# CHLRE_03g189300v5 – Plastid lipid-associated protein/fibrillin conserved domain-containing protein, Chlamydomonas reinhardtii

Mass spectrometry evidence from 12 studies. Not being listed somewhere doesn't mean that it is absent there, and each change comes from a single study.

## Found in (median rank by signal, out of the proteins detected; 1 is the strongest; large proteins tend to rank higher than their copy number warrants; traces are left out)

• cultured cells	rank 920 of 2600 (12 studies, middle half 690 to 1300)

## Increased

• Chlamydomonas reinhardtii CC-4349 cells grown photoautotrophically | very low CO2 (24 h) vs high CO2, in wild type | 1.8x (n=6)
• Chlamydomonas reinhardtii CC-4349 cells grown photoautotrophically | very low CO2 (24 h) vs high CO2, in CP12 deletion mutant | 2.2x (n=6)